# NEDD4L E3 ubiquitin-protein ligase in Bos taurus [F1MJ09]

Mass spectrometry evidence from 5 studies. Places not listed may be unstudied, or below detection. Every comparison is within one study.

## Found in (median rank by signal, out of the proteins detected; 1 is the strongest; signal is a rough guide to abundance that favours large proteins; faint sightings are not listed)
MDBK cells; #670 of 3100 (1 study)
MDBK cells (Bos taurus with Caprine alphaherpesvirus 1); #710 of 3100 (1 study)
myoblasts; #1200 of 4800 (1 study)
blastocyst; #1500 of 2300 (1 study)
anterior pituitary; #2500 of 3800 (1 study)
kidney; #3000 of 5200 (1 study)